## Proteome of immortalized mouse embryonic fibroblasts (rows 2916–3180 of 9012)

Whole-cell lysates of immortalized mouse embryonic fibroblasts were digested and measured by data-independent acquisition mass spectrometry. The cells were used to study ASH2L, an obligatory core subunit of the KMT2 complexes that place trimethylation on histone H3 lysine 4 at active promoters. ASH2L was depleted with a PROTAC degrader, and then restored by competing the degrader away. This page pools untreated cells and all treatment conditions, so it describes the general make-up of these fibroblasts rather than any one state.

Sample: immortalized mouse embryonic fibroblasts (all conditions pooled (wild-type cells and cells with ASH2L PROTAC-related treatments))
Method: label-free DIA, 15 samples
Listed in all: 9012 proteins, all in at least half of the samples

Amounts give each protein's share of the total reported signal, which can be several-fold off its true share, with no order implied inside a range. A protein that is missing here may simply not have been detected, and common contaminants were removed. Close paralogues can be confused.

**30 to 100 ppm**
Aaas
Aak1
Aamp
Aasdhppt
Abcf3
Abt1
Acot2
Actr10
Adam19
Ahctf1
Akr1b10
Aldh3a2
Alg2
Ankib1
Apip
Arb2a
Arid1a
Armc6
Atg4b
Atm
Atp2b4
Atp6ap1
Atp6v0a1
Axl
B3glct
Babam1
Babam2
Bcl7c
Bola1
Brcc3
Bud23
C9orf72
Camlg
Capn1
Cask
Casp6
Cavin4
Ccdc117
Ccz1
Cdc123
Cenpe
Cers6
Cfdp1
Chlsn
Ciao1
Cip2a
Cks2
Clpx
Coa3
Cog6
Commd10
Commd3
Cpt1a
Crip2
Csnk2a2
Ctc1
Cwc15
Dcaf13
Ddx42
Desi1
Dgkh
Dglucy
Dhrs7b
Dhx29
Diaph1
Dlg1
Dnaja3
Dnajc1
Dnajc2
Dock7
Dpm3
Dync2h1
Ecm1
Eef1akmt2
Ei24
Eif2ak2
Eppk1
Erc1
Erg28
Exosc9
Fabp3
Fam120b
Fbn1
Ftsj3
Gabarapl2
Gbf1
Gkap1
Gne
Gnl1
Golga2
Gpaa1
Gprc5a
Hectd3
Hmgn5
Hnrnph3
Hook3
Hsd17b7
Ikbkg
Imp3
Impdh1
Irf2bpl
Isoc2a
Itprip
Itsn2
Kif2a
L3hypdh
Lama5
Leo1
Map2k3
Map4k4
Mapk8ip3
Megf8
Mettl26
Mis18bp1
Mlh3
Mpi
Mrpl2
Mrpl21
Mrps10
Mrps23
Mrps7
Mrps9
Mtnd1
Mtrex
Nampt
Napg
Nbdy
Ncapd3
Ncaph
Ndufa1
Nek9
Nfkb2
Nfs1
Nipbl
Nol10
Npr3
Nsmaf
Nup43
Ofd1
Oga
Ophn1
P3h3
Pafah1b3
Papola
Pcyt1a
Pdlim2
Pex19
Pex5
Pfkp
Pggt1b
Pgs1
Phldb1
Phpt1
Pih1d1
Pip4p2
Plscr3
Plxna1
Pola1
Poldip2
Polr1b
Polr1c
Polr2a
Polr2d
Pon3
Ppa2
Ppp1r11
Ppp1r21
Ppp4c
Prkra
Prmt3
Psmg1
Pspc1
Ptp4a1
Ptprm
Pum3
Pus1
Pus7
Pym1
Qtrt1
Rab3gap2
Rab4b
Rab9a
Rabggta
Rap2c
Rasa1
Rbm12
Rbm19
Rbm26
Rnf214
Rpf2
Rrp1b
Rrp9
Rrs1
Rwdd1
Sacs
Sash1
Sdc2
Sdcbp
Sdhd
Sec24a
Seh1l
Sel1l
Serpinb9
Setd7
Slc25a10
Slc25a13
Slc25a46
Slc35b2
Slirp
Smad1
Smarca4
Smarce1
Smc5
Sms
Snap47
Snf8
Spart
Stau2
Stk39
Stx2
Syap1
Sympk
Taf2
Tapt1
Tbl3
Tcerg1
Ten1
Tepsin
Tex264
Tgm2
Tll1
Tmbim6
Tmem126a
Tmem14c
Tmem214
Tmem30a
Tmlhe
Tnpo2
Tollip
Top2a
Tram1
Trappc10
Trappc9
Trmt1
Trmt10a
Trmt2a
Ttc27
Tubgcp3
U2surp
Urb1
Usp48
Utp15
Vamp4
Vps35l
Vps50
Vps52
Wbp11
Wdfy1
Wdr6
Ythdf3
Zc2hc1a
Zc3h11a
Zfr
Znf326
Zranb2